## C4B63_14g126 – Putative trans-sialidase, Group I, Trypanosoma cruzi [A0A2V2VN70]

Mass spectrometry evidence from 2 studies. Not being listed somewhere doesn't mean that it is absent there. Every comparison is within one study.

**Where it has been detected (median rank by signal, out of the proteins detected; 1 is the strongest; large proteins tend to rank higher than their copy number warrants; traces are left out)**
cultured cells: no. 29 of 3300 (1 study)
trypomastigotes: no. 1000 of 2300 (1 study)

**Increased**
Trypanosoma cruzi Sylvio X10 cell culture-derived trypomastigotes from infected H9-C2 cardiomyocyte cultures vs Trypanosoma cruzi Sylvio X10 epimastigotes from axenic culture | cell-derived trypomastigotes vs epimastigotes | 33× (n=4)